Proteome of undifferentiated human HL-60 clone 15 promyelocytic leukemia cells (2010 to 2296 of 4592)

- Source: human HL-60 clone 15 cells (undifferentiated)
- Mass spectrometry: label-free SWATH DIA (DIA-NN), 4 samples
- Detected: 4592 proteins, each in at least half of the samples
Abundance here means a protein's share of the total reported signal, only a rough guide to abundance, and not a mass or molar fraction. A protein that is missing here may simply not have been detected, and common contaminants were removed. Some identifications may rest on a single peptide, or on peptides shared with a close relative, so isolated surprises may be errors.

- DNAJC5 – DnaJ homolog subfamily C member 5 [Q9H3Z4]; 54 ppm
- HSD17B7 – 3-keto-steroid reductase/17-beta-hydroxysteroid dehydrogenase 7 [P56937]; 54 ppm
- FAM98A – Protein FAM98A [Q8NCA5]; 54 ppm
- EIF2B4 – Translation initiation factor eIF2B subunit delta [Q9UI10]; 54 ppm
- RASGRP2 – RAS guanyl-releasing protein 2 [Q7LDG7]; 54 ppm
- RRS1 – Ribosome biogenesis regulatory protein homolog [Q15050]; 54 ppm
- TBL3 – Transducin beta-like protein 3 [Q12788]; 54 ppm
- VKORC1L1 – Vitamin K epoxide reductase complex subunit 1-like protein 1 [Q8N0U8]; 54 ppm
- PLOD3 – Multifunctional procollagen lysine hydroxylase and glycosyltransferase LH3 [O60568]; 54 ppm
- CPPED1 – Serine/threonine-protein phosphatase CPPED1 [Q9BRF8]; 54 ppm
- RBM26 – RNA-binding protein 26 [Q5T8P6]; 54 ppm
- SMARCE1 – SWI/SNF-related matrix-associated actin-dependent regulator of chromatin subfamily E member 1 [Q969G3]; 53 ppm
- DYNLRB1 – Dynein light chain roadblock-type 1 [Q9NP97]; 53 ppm
- DDX42 – ATP-dependent RNA helicase DDX42 [Q86XP3]; 53 ppm
- LST1 – Leukocyte-specific transcript 1 protein [O00453]; 53 ppm
- PLBD1 – Phospholipase B-like 1 [Q6P4A8]; 53 ppm, detected in 2 of 4
- LACTB2 – Endoribonuclease LACTB2 [Q53H82]; 53 ppm
- SPTLC1 – Serine palmitoyltransferase 1 [O15269]; 53 ppm
- TIAL1 – Nucleolysin TIAR [Q01085]; 53 ppm
- NACA4P – Putative nascent polypeptide-associated complex subunit alpha-like protein [Q9BZK3]; 53 ppm
- GFM1 – Elongation factor G, mitochondrial [Q96RP9]; 53 ppm
- IGBP1 – Immunoglobulin-binding protein 1 [P78318]; 53 ppm
- ABI1 – Abl interactor 1 [Q8IZP0]; 53 ppm
- LZIC – Protein LZIC [Q8WZA0]; 53 ppm
- PDXP – Chronophin [Q96GD0]; 53 ppm
- POLDIP2 – Polymerase delta-interacting protein 2 [Q9Y2S7]; 53 ppm
- SUPT6H – Transcription elongation factor SPT6 [Q7KZ85]; 53 ppm
- MRPL44 – Large ribosomal subunit protein mL44 [Q9H9J2]; 53 ppm
- SNX12 – Sorting nexin-12 [Q9UMY4]; 53 ppm
- MRPS27 – Small ribosomal subunit protein mS27 [Q92552]; 53 ppm
- NIPSNAP1 – Protein NipSnap homolog 1 [Q9BPW8]; 53 ppm
- CRYZ – Quinone oxidoreductase [Q08257]; 53 ppm
- ATL2 – Atlastin-2 [Q8NHH9]; 53 ppm
- ALG8 – Dolichyl pyrophosphate Glc1Man9GlcNAc2 alpha-1,3-glucosyltransferase [Q9BVK2]; 53 ppm
- AKT1 – RAC-alpha serine/threonine-protein kinase [P31749]; 53 ppm
- SMC4 – Structural maintenance of chromosomes protein 4 [Q9NTJ3]; 52 ppm
- WDR18 – WD repeat-containing protein 18 [Q9BV38]; 52 ppm
- GEMIN5 – Gem-associated protein 5 [Q8TEQ6]; 52 ppm
- CMSS1 – Protein CMSS1 [Q9BQ75]; 52 ppm
- SRRM1 – Serine/arginine repetitive matrix protein 1 [Q8IYB3]; 52 ppm
- DDX52 – Probable ATP-dependent RNA helicase DDX52 [Q9Y2R4]; 52 ppm
- PDHX – Pyruvate dehydrogenase protein X component, mitochondrial [O00330]; 52 ppm
- F5 – Coagulation factor V [P12259]; 52 ppm
- CWF19L1 – CWF19-like protein 1 [Q69YN2]; 52 ppm
- MYBBP1A – Myb-binding protein 1A [Q9BQG0]; 52 ppm
- HMGN5 – High mobility group nucleosome-binding domain-containing protein 5 [P82970]; 52 ppm
- ADD3 – Gamma-adducin [Q9UEY8]; 52 ppm
- NLE1 – Notchless protein homolog 1 [Q9NVX2]; 52 ppm
- GORASP2 – Golgi reassembly-stacking protein 2 [Q9H8Y8]; 52 ppm
- DCTN1 – Dynactin subunit 1 [Q14203]; 52 ppm
- APPL1 – DCC-interacting protein 13-alpha [Q9UKG1]; 52 ppm
- DAGLB – Diacylglycerol lipase-beta [Q8NCG7]; 52 ppm
- HINT2 – Adenosine 5'-monophosphoramidase HINT2 [Q9BX68]; 51 ppm
- SEH1L – Nucleoporin SEH1 [Q96EE3]; 51 ppm
- CUL2 – Cullin-2 [Q13617]; 51 ppm
- PRKAA1 – 5'-AMP-activated protein kinase catalytic subunit alpha-1 [Q13131]; 51 ppm
- SMARCB1 – SWI/SNF-related matrix-associated actin-dependent regulator of chromatin subfamily B member 1 [Q12824]; 51 ppm
- KTN1 – Kinectin [Q86UP2]; 51 ppm
- TRNT1 – CCA tRNA nucleotidyltransferase 1, mitochondrial [Q96Q11]; 51 ppm
- PICALM – Phosphatidylinositol-binding clathrin assembly protein [Q13492]; 51 ppm
- PRP4K – Serine/threonine-protein kinase PRP4 homolog [Q13523]; 51 ppm
- SUMF2 – Inactive C-alpha-formylglycine-generating enzyme 2 [Q8NBJ7]; 51 ppm
- MOB2 – MOB kinase activator 2 [Q70IA6]; 51 ppm
- EXOSC6 – Exosome complex component MTR3 [Q5RKV6]; 51 ppm
- MANBA – Beta-mannosidase [O00462]; 51 ppm
- C11orf68 – UPF0696 protein C11orf68 [Q9H3H3]; 51 ppm
- SMARCC1 – SWI/SNF complex subunit SMARCC1 [Q92922]; 51 ppm
- CORO1B – Coronin-1B [Q9BR76]; 51 ppm
- POLR1F – DNA-directed RNA polymerase I subunit RPA43 [Q3B726]; 51 ppm
- CDK9 – Cyclin-dependent kinase 9 [P50750]; 51 ppm
- DCUN1D5 – DCN1-like protein 5 [Q9BTE7]; 51 ppm
- SPG21 – Maspardin [Q9NZD8]; 51 ppm
- TMX2 – Thioredoxin-related transmembrane protein 2 [Q9Y320]; 51 ppm
- ETHE1 – Persulfide dioxygenase ETHE1, mitochondrial [O95571]; 51 ppm
- HDGFL2 – Hepatoma-derived growth factor-related protein 2 [Q7Z4V5]; 51 ppm
- HIBCH – 3-hydroxyisobutyryl-CoA hydrolase, mitochondrial [Q6NVY1]; 51 ppm
- RABL6 – Rab-like protein 6 [Q3YEC7]; 51 ppm
- ARHGAP15/ARHGAP9 – Rho GTPase-activating protein 15 [Q53QZ3]; 50 ppm
- NIBAN1 – Protein Niban 1 [Q9BZQ8]; 50 ppm
- TKFC – Triokinase/FMN cyclase [Q3LXA3]; 50 ppm
- INPP5J – Phosphatidylinositol 4,5-bisphosphate 5-phosphatase A [Q15735]; 50 ppm
- TMEM126A – Transmembrane protein 126A [Q9H061]; 50 ppm
- NUP214 – Nuclear pore complex protein Nup214 [P35658]; 50 ppm
- GLRX – Glutaredoxin-1 [P35754]; 50 ppm
- SMARCA2 – SWI/SNF-related matrix-associated actin-dependent regulator of chromatin subfamily A member 2 [P51531]; 50 ppm
- RAF1/ARAF – RAF proto-oncogene serine/threonine-protein kinase [P04049]; 50 ppm
- RPS6KA1 – Ribosomal protein S6 kinase alpha-1 [Q15418]; 50 ppm
- MYO18A – Unconventional myosin-XVIIIa [Q92614]; 50 ppm
- FIP1L1 – Pre-mRNA 3'-end-processing factor FIP1 [Q6UN15]; 50 ppm
- FNBP1 – Formin-binding protein 1 [Q96RU3]; 50 ppm
- YTHDF3/YTHDF1/YTHDF2 – YTH domain-containing family protein 3 [Q7Z739]; 50 ppm
- TOM1 – Target of Myb1 membrane trafficking protein [O60784]; 50 ppm
- PCYOX1 – Prenylcysteine oxidase 1 [Q9UHG3]; 50 ppm
- SMARCC2 – SWI/SNF complex subunit SMARCC2 [Q8TAQ2]; 50 ppm
- SNRPB2/SNRPA – U2 small nuclear ribonucleoprotein B'' [P08579]; 50 ppm
- TRIP13 – Pachytene checkpoint protein 2 homolog [Q15645]; 50 ppm
- ERGIC3 – Endoplasmic reticulum-Golgi intermediate compartment protein 3 [Q9Y282]; 50 ppm
- TMA16 – Translation machinery-associated protein 16 [Q96EY4]; 50 ppm
- GMFB – Glia maturation factor beta [P60983]; 50 ppm
- CHD1L – Chromodomain-helicase-DNA-binding protein 1-like [Q86WJ1]; 50 ppm
- TUBG1 – Tubulin gamma-1 chain [P23258]; 50 ppm
- TXNRD2 – Thioredoxin reductase 2, mitochondrial [Q9NNW7]; 50 ppm
- ACOX1 – Peroxisomal acyl-coenzyme A oxidase 1 [Q15067]; 50 ppm
- DPAGT1 – UDP-N-acetylglucosamine--dolichyl-phosphate N-acetylglucosaminephosphotransferase [Q9H3H5]; 50 ppm
- GET4 – Golgi to ER traffic protein 4 homolog [Q7L5D6]; 50 ppm
- RUFY1 – RUN and FYVE domain-containing protein 1 [Q96T51]; 50 ppm
- BIN2 – Bridging integrator 2 [Q9UBW5]; 49 ppm
- AQR – RNA helicase aquarius [O60306]; 49 ppm
- SART1 – U4/U6.U5 tri-snRNP-associated protein 1 [O43290]; 49 ppm
- MPG – DNA-3-methyladenine glycosylase [P29372]; 49 ppm
- RBM17 – Splicing factor 45 [Q96I25]; 49 ppm
- CD46 – Membrane cofactor protein [P15529]; 49 ppm
- BABAM2 – BRISC and BRCA1-A complex member 2 [Q9NXR7]; 49 ppm
- ARHGEF7/ARHGEF6 – Rho guanine nucleotide exchange factor 7 [Q14155]; 49 ppm
- SLC7A5 – Large neutral amino acids transporter small subunit 1 [Q01650]; 49 ppm
- CARHSP1 – Calcium-regulated heat-stable protein 1 [Q9Y2V2]; 49 ppm
- UBQLN1 – Ubiquilin-1 [Q9UMX0]; 49 ppm
- NFYC – Nuclear transcription factor Y subunit gamma [Q13952]; 49 ppm
- DGKZ – Diacylglycerol kinase zeta [Q13574]; 49 ppm
- EMC1 – ER membrane protein complex subunit 1 [Q8N766]; 49 ppm
- PRPS1 – Ribose-phosphate pyrophosphokinase 1 [P60891]; 49 ppm
- PTGES2 – Prostaglandin E synthase 2 [Q9H7Z7]; 49 ppm
- IL18 – Interleukin-18 [Q14116]; 49 ppm
- SEL1L – Protein sel-1 homolog 1 [Q9UBV2]; 49 ppm
- IMP3 – U3 small nucleolar ribonucleoprotein protein IMP3 [Q9NV31]; 49 ppm
- COMMD8 – COMM domain-containing protein 8 [Q9NX08]; 49 ppm
- NOC4L – Nucleolar complex protein 4 homolog [Q9BVI4]; 49 ppm
- INTS11 – Integrator complex subunit 11 [Q5TA45]; 49 ppm
- MDC1 – Mediator of DNA damage checkpoint protein 1 [Q14676]; 49 ppm
- MRPL24 – Large ribosomal subunit protein uL24m [Q96A35]; 49 ppm
- MRPS9 – Small ribosomal subunit protein uS9m [P82933]; 49 ppm
- BMS1 – Ribosome biogenesis protein BMS1 homolog [Q14692]; 48 ppm
- NDUFA6 – NADH dehydrogenase [ubiquinone] 1 alpha subcomplex subunit 6 [P56556]; 48 ppm
- PTPRJ – Receptor-type tyrosine-protein phosphatase eta [Q12913]; 48 ppm
- TLE3 – Transducin-like enhancer protein 3 [Q04726]; 48 ppm
- MBD1 – Methyl-CpG-binding domain protein 1 [Q9UIS9]; 48 ppm
- ALAD – Delta-aminolevulinic acid dehydratase [P13716]; 48 ppm
- ARFGEF2/ARFGEF1 – Brefeldin A-inhibited guanine nucleotide-exchange protein 2 [Q9Y6D5]; 48 ppm
- CBLB – E3 ubiquitin-protein ligase CBL-B [Q13191]; 48 ppm
- GNA15 – Guanine nucleotide-binding protein subunit alpha-15 [P30679]; 48 ppm
- CSNK1A1 – Casein kinase I isoform alpha [P48729]; 48 ppm
- PTK2B – Protein-tyrosine kinase 2-beta [Q14289]; 48 ppm
- RRP1B – Ribosomal RNA processing protein 1 homolog B [Q14684]; 48 ppm
- KRR1 – KRR1 small subunit processome component homolog [Q13601]; 48 ppm
- MRPL38 – Large ribosomal subunit protein mL38 [Q96DV4]; 48 ppm
- UBR7 – Putative E3 ubiquitin-protein ligase UBR7 [Q8N806]; 48 ppm
- BDH1 – D-beta-hydroxybutyrate dehydrogenase, mitochondrial [Q02338]; 48 ppm
- COPS6 – COP9 signalosome complex subunit 6 [Q7L5N1]; 48 ppm
- TMED7 – Transmembrane emp24 domain-containing protein 7 [Q9Y3B3]; 48 ppm
- BCKDHA – 2-oxoisovalerate dehydrogenase subunit alpha, mitochondrial [P12694]; 48 ppm
- LANCL1 – Glutathione S-transferase LANCL1 [O43813]; 48 ppm
- RBM42 – RNA-binding protein 42 [Q9BTD8]; 48 ppm
- IPO9 – Importin-9 [Q96P70]; 48 ppm
- MARK3/MARK2/MARK4 – MAP/microtubule affinity-regulating kinase 3 [P27448]; 48 ppm
- AAAS – Aladin [Q9NRG9]; 48 ppm
- UBE2G2 – Ubiquitin-conjugating enzyme E2 G2 [P60604]; 48 ppm
- DOCK11 – Dedicator of cytokinesis protein 11 [Q5JSL3]; 48 ppm
- VKORC1 – Vitamin K epoxide reductase complex subunit 1 [Q9BQB6]; 48 ppm
- ARID3A – AT-rich interactive domain-containing protein 3A [Q99856]; 48 ppm
- NOB1 – RNA-binding protein NOB1 [Q9ULX3]; 48 ppm
- MFAP1 – Microfibrillar-associated protein 1 [P55081]; 48 ppm
- NAE1 – NEDD8-activating enzyme E1 regulatory subunit [Q13564]; 47 ppm
- ILVBL – 2-hydroxyacyl-CoA lyase 2 [A1L0T0]; 47 ppm
- GTSF1 – Gametocyte-specific factor 1 [Q8WW33]; 47 ppm
- LRPAP1 – Alpha-2-macroglobulin receptor-associated protein [P30533]; 47 ppm
- SERPINB2 – Plasminogen activator inhibitor 2 [P05120]; 47 ppm
- SNRNP27 – U4/U6.U5 small nuclear ribonucleoprotein 27 kDa protein [Q8WVK2]; 47 ppm
- SMAP2 – Stromal membrane-associated protein 2 [Q8WU79]; 47 ppm
- PLAUR – Urokinase plasminogen activator surface receptor [Q03405]; 47 ppm
- DPM3 – Dolichol-phosphate mannosyltransferase subunit 3 [Q9P2X0]; 47 ppm
- CERS2 – Ceramide synthase 2 [Q96G23]; 47 ppm
- GRAMD4 – GRAM domain-containing protein 4 [Q6IC98]; 47 ppm
- LIPA – Lysosomal acid lipase/cholesteryl ester hydrolase [P38571]; 47 ppm
- NUP153 – Nuclear pore complex protein Nup153 [P49790]; 47 ppm
- ITGA5 – Integrin alpha-5 [P08648]; 47 ppm
- EXOC3 – Exocyst complex component 3 [O60645]; 47 ppm
- DDX20 – Probable ATP-dependent RNA helicase DDX20 [Q9UHI6]; 47 ppm
- RAP1GDS1 – Rap1 GTPase-GDP dissociation stimulator 1 [P52306]; 47 ppm
- NPLOC4 – Nuclear protein localization protein 4 homolog [Q8TAT6]; 47 ppm
- RTCA – RNA 3'-terminal phosphate cyclase [O00442]; 47 ppm
- COASY – Bifunctional coenzyme A synthase [Q13057]; 47 ppm
- DPYSL2 – Dihydropyrimidinase-related protein 2 [Q16555]; 47 ppm
- PRKAR2A – cAMP-dependent protein kinase type II-alpha regulatory subunit [P13861]; 47 ppm
- NOX1 – NADPH oxidase 1 [Q9Y5S8]; 47 ppm
- LYAR – Cell growth-regulating nucleolar protein [Q9NX58]; 47 ppm
- APBB1IP – Amyloid beta A4 precursor protein-binding family B member 1-interacting protein [Q7Z5R6]; 47 ppm
- POLR2A – DNA-directed RNA polymerase II subunit RPB1 [P24928]; 47 ppm
- PPIF – Peptidyl-prolyl cis-trans isomerase F, mitochondrial [P30405]; 47 ppm
- HGH1 – Protein HGH1 homolog [Q9BTY7]; 46 ppm
- UQCR10 – Cytochrome b-c1 complex subunit 9 [Q9UDW1]; 46 ppm
- ARAP1 – Arf-GAP with Rho-GAP domain, ANK repeat and PH domain-containing protein 1 [Q96P48]; 46 ppm
- TBC1D13 – TBC1 domain family member 13 [Q9NVG8]; 46 ppm
- WDR26 – WD repeat-containing protein 26 [Q9H7D7]; 46 ppm
- NUP43 – Nucleoporin Nup43 [Q8NFH3]; 46 ppm
- THEM6 – Protein THEM6 [Q8WUY1]; 46 ppm
- CLTB – Clathrin light chain B [P09497]; 46 ppm
- NAGK – N-acetyl-D-glucosamine kinase [Q9UJ70]; 46 ppm
- NDRG3 – Protein NDRG3 [Q9UGV2]; 46 ppm
- CTBP1 – C-terminal-binding protein 1 [Q13363]; 46 ppm
- NUP58 – Nucleoporin p58/p45 [Q9BVL2]; 46 ppm
- VPS25 – Vacuolar protein-sorting-associated protein 25 [Q9BRG1]; 46 ppm
- FXN – Frataxin, mitochondrial [Q16595]; 46 ppm
- LSG1 – Large subunit GTPase 1 homolog [Q9H089]; 46 ppm
- UBQLN2/UBQLN1 – Ubiquilin-2 [Q9UHD9]; 46 ppm
- CSTF3 – Cleavage stimulation factor subunit 3 [Q12996]; 46 ppm
- COMMD4 – COMM domain-containing protein 4 [Q9H0A8]; 46 ppm
- ASH2L – Set1/Ash2 histone methyltransferase complex subunit ASH2 [Q9UBL3]; 46 ppm
- MRPL37 – Large ribosomal subunit protein mL37 [Q9BZE1]; 46 ppm
- SMARCD2 – SWI/SNF-related matrix-associated actin-dependent regulator of chromatin subfamily D member 2 [Q92925]; 46 ppm
- GMPR2 – GMP reductase 2 [Q9P2T1]; 46 ppm
- ARL3 – ADP-ribosylation factor-like protein 3 [P36405]; 46 ppm
- UQCC1 – Ubiquinol-cytochrome c reductase complex assembly factor 1 [Q9NVA1]; 46 ppm
- GTF2B – Transcription initiation factor IIB [Q00403]; 46 ppm
- PTPN2 – Tyrosine-protein phosphatase non-receptor type 2 [P17706]; 46 ppm
- BBX – HMG box transcription factor BBX [Q8WY36]; 46 ppm
- BYSL – Bystin [Q13895]; 46 ppm
- NOP9 – Nucleolar protein 9 [Q86U38]; 46 ppm
- COPS7B – COP9 signalosome complex subunit 7b [Q9H9Q2]; 46 ppm
- NUP88 – Nuclear pore complex protein Nup88 [Q99567]; 46 ppm
- SPART – Spartin [Q8N0X7]; 45 ppm
- ITIH3 – Inter-alpha-trypsin inhibitor heavy chain H3 [Q06033]; 45 ppm
- CUL1 – Cullin-1 [Q13616]; 45 ppm
- MAP1S – Microtubule-associated protein 1S [Q66K74]; 45 ppm
- PSIP1 – PC4 and SFRS1-interacting protein [O75475]; 45 ppm
- SLC25A19 – Mitochondrial thiamine pyrophosphate carrier [Q9HC21]; 45 ppm
- EPB41L3 – Band 4.1-like protein 3 [Q9Y2J2]; 45 ppm
- UBASH3B – Ubiquitin-associated and SH3 domain-containing protein B [Q8TF42]; 45 ppm
- CARS1 – Cysteine--tRNA ligase, cytoplasmic [P49589]; 45 ppm
- FES – Tyrosine-protein kinase Fes/Fps [P07332]; 45 ppm
- SPTB/SPTBN1 – Spectrin beta chain, erythrocytic [P11277]; 45 ppm
- ALDH16A1 – Aldehyde dehydrogenase family 16 member A1 [Q8IZ83]; 45 ppm
- MT-ND5 – NADH-ubiquinone oxidoreductase chain 5 [P03915]; 45 ppm
- UBXN7 – UBX domain-containing protein 7 [O94888]; 45 ppm
- MRPL4 – Large ribosomal subunit protein uL4m [Q9BYD3]; 45 ppm
- IMPACT – Protein IMPACT [Q9P2X3]; 45 ppm
- MIA2 – Melanoma inhibitory activity protein 2 [Q96PC5]; 45 ppm
- STIM1 – Stromal interaction molecule 1 [Q13586]; 45 ppm
- MRPS26 – Small ribosomal subunit protein mS26 [Q9BYN8]; 45 ppm
- BCL2L11 – Bcl-2-like protein 11 [O43521]; 45 ppm
- FHL3 – Four and a half LIM domains protein 3 [Q13643]; 45 ppm
- PLOD1 – Procollagen-lysine,2-oxoglutarate 5-dioxygenase 1 [Q02809]; 45 ppm
- EPDR1 – Mammalian ependymin-related protein 1 [Q9UM22]; 45 ppm
- CYBC1 – Cytochrome b-245 chaperone 1 [Q9BQA9]; 45 ppm
- MAGEB2 – Melanoma-associated antigen B2 [O15479]; 45 ppm
- ACAP2 – Arf-GAP with coiled-coil, ANK repeat and PH domain-containing protein 2 [Q15057]; 45 ppm
- GALNT7 – N-acetylgalactosaminyltransferase 7 [Q86SF2]; 45 ppm
- PADI2 – Protein-arginine deiminase type-2 [Q9Y2J8]; 45 ppm
- RNF181 – E3 ubiquitin-protein ligase RNF181 [Q9P0P0]; 45 ppm
- SARS2 – Serine--tRNA ligase, mitochondrial [Q9NP81]; 45 ppm
- ALDH3A2 – Aldehyde dehydrogenase family 3 member A2 [P51648]; 45 ppm
- DNAJB4 – DnaJ homolog subfamily B member 4 [Q9UDY4]; 45 ppm
- RHOT2 – Mitochondrial Rho GTPase 2 [Q8IXI1]; 44 ppm
- ATP6V1C1 – V-type proton ATPase subunit C 1 [P21283]; 44 ppm
- TPD52 – Tumor protein D52 [P55327]; 44 ppm
- PALM2AKAP2 – PALM2-AKAP2 fusion protein [Q9Y2D5]; 44 ppm
- IVD – Isovaleryl-CoA dehydrogenase, mitochondrial [P26440]; 44 ppm
- EIF2B2 – Translation initiation factor eIF2B subunit beta [P49770]; 44 ppm
- MRPL54 – Large ribosomal subunit protein mL54 [Q6P161]; 44 ppm
- MRPL58 – Large ribosomal subunit protein mL62 [Q14197]; 44 ppm
- ZNF658 – Zinc finger protein 658 [Q5TYW1]; 44 ppm
- PTCD3 – Small ribosomal subunit protein mS39 [Q96EY7]; 44 ppm
- DNASE2 – Deoxyribonuclease-2-alpha [O00115]; 44 ppm
- GRK3 – G protein-coupled receptor kinase 3 [P35626]; 44 ppm, detected in 3 of 4
- NUCKS1 – Nuclear ubiquitous casein and cyclin-dependent kinase substrate 1 [Q9H1E3]; 44 ppm
- ZFR – Zinc finger RNA-binding protein [Q96KR1]; 44 ppm
- DDI2 – Protein DDI1 homolog 2 [Q5TDH0]; 44 ppm
- EXOSC8 – Exosome complex component RRP43 [Q96B26]; 44 ppm
- SERPINA1 – Alpha-1-antitrypsin [P01009]; 44 ppm
- CLPX – ATP-dependent clpX-like chaperone, mitochondrial [O76031]; 44 ppm
- TLN2 – Talin-2 [Q9Y4G6]; 44 ppm
- HMGCL – Hydroxymethylglutaryl-CoA lyase, mitochondrial [P35914]; 44 ppm
- LNPEP – Leucyl-cystinyl aminopeptidase [Q9UIQ6]; 44 ppm
- KDSR – 3-ketodihydrosphingosine reductase [Q06136]; 44 ppm
- NUDT1 – Oxidized purine nucleoside triphosphate hydrolase [P36639]; 44 ppm
- DPM1 – Dolichol-phosphate mannosyltransferase subunit 1 [O60762]; 44 ppm
- CASP8 – Caspase-8 [Q14790]; 44 ppm
- PSTPIP1 – Proline-serine-threonine phosphatase-interacting protein 1 [O43586]; 44 ppm
- XPO7 – Exportin-7 [Q9UIA9]; 44 ppm
- GLYR1 – Cytokine-like nuclear factor N-PAC [Q49A26]; 44 ppm
- OARD1 – ADP-ribose glycohydrolase OARD1 [Q9Y530]; 44 ppm
- NADSYN1 – Glutamine-dependent NAD(+) synthetase [Q6IA69]; 44 ppm
- RAB44 – Ras-related protein Rab-44 [Q7Z6P3]; 43 ppm
- NDUFB7 – NADH dehydrogenase [ubiquinone] 1 beta subcomplex subunit 7 [P17568]; 43 ppm
- GIT2 – ARF GTPase-activating protein GIT2 [Q14161]; 43 ppm
- USP15 – Ubiquitin carboxyl-terminal hydrolase 15 [Q9Y4E8]; 43 ppm
- NCAPG – Condensin complex subunit 3 [Q9BPX3]; 43 ppm
- PLS1 – Plastin-1 [Q14651]; 43 ppm